Bos taurus RAB11FIP1 – RAB11 family interacting protein 1 [E1BKQ2]

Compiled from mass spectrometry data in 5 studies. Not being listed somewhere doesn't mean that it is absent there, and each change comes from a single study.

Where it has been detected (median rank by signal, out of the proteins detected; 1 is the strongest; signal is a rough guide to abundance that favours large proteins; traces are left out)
testis | no. 1600 of 4400 (1 study)
blastocyst | no. 1300 of 2000 (1 study)
myoblasts | no. 2200 of 4800 (1 study)
anterior pituitary | no. 2500 of 3800 (1 study)

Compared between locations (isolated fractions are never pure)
outer cortex region 1 vs outer cortex region 2 — insoluble fraction of lens cortex fiber cells from bovine lenses — 2× lower (n=4)
outer cortex region 2 vs inner cortex — insoluble fraction of lens cortex fiber cells from bovine lenses — 2.7× higher (n=4)